## SERPINC1 – Antithrombin-III, Sus scrofa

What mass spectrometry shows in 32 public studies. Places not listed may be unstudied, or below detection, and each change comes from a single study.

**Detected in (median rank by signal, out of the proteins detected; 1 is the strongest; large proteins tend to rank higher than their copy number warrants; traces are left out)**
  blood plasma  #37 of 1000 (1 study)
  breast  #92 of 2200 (1 study)
  blood serum  #36 of 320 (1 study)
  cerebrospinal fluid  #68 of 740 (1 study)
  right atrium  #190 of 5200 (1 study)
  pituitary gland  #270 of 6400 (1 study)
  left atrium  #270 of 5200 (1 study)
  left ventricle  #260 of 5000 (1 study)
  right ventricle  #300 of 5000 (1 study)
  endometrium  #480 of 5100 (1 study)
  artery  #310 of 2100 (1 study)
  skeletal muscle  #400 of 3000 (1 study)
  lung  #390 of 2800 (2 studies, 74 to 710)
  lung upper lobe  #410 of 2900 (1 study)
  longissimus dorsi muscle  #540 of 5100 (1 study)
  lung  #500 of 4200 (2 studies, 350 to 660)
  glomerulus  #290 of 1400 (1 study)
  feces (microbial community with Sus scrofa domesticus)  #110 of 160 (1 study)
  stomach pylorus  #470 of 3000 (1 study)
  distal colon  #490 of 3200 (1 study)
  duodenum  #570 of 3500 (1 study)
  lung lower lobe  #560 of 3200 (1 study)
  heart  #390 of 1400 (1 study)
  pancreas  #860 of 6500 (2 studies, 630 to 1100)
  heart left ventricle  #550 of 2400 (2 studies)
  jejunum  #750 of 3500 (1 study)
  granulosa cells  #830 of 4300 (1 study)
  proximal colon  #810 of 3500 (1 study)
  ileum  #790 of 3300 (1 study)
  heart  #670 of 2400 (1 study)
  jejunum (Sus scrofa domesticus with Porcine epidemic diarrhea virus)  #490 of 1300 (1 study)
  liver  #860 of 3700 (2 studies, 480 to 1200)
  stomach fundus  #720 of 2400 (1 study)
  jejunum  #590 of 1300 (1 study)
  fermented sausage (Sus scrofa with Lactococcus lactis)  #740 of 1900 (1 study)
  cecum  #1200 of 3500 (1 study)
  kidney  #1400 of 3300 (1 study)

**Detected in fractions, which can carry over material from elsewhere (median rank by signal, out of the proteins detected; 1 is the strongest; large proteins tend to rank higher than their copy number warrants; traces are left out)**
  blood serum, depleted of abundant proteins  #23 of 390 (1 study)
  blood plasma, depleted of abundant proteins  #40 of 1100 (1 study)
  seminal plasma, extracellular vesicles  #95 of 1200 (1 study)
  breast, decellularized extracellular matrix  #190 of 1300 (1 study)
  artery, decellularized extracellular matrix  #640 of 2400 (1 study)

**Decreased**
  abdominal sepsis with early APRV vs sham laparotomy [blood plasma of female Yorkshire pigs depleted of abundant proteins, 36 h into the experiment]: 1.6× (n=4)